Title: I79_015301, Nidogen-1, Cricetulus griseus [G3HWE4]

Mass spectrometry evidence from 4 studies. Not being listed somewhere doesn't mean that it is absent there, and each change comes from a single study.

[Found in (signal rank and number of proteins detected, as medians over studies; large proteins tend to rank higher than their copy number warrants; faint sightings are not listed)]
CHO-K1GS cells; rank 1200 of 4700 (1 study)
CHO cells; rank 760 of 1100 (1 study)
CHO-K1 cells; rank 3000 of 4400 (1 study)

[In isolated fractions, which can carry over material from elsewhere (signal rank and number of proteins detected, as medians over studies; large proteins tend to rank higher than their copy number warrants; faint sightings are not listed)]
CHO cells, culture medium; rank 33 of 1400 (1 study)
CHO-K1 cells, extracellular vesicles; rank 44 of 280 (1 study)

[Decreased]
CHO DP-12 cells in fed-batch suspension culture, day 8; concentrated feed (hyperosmolality) vs control medium addition, day 8: 1.7x (n=4)
non-antibody-producing CHO-K1GS cells grown in shake-flask culture; stationary phase (168 h) vs exponential growth phase (96 h): 2.1x (n=4)

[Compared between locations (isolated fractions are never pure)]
Cricetulus griseus CHO-K1 cells; small extracellular vesicles vs microvesicles, late death phase: 60x higher (n=2)
Cricetulus griseus CHO-K1 cells; small extracellular vesicles vs soluble host cell protein, logarithmic phase: 11x higher (n=2)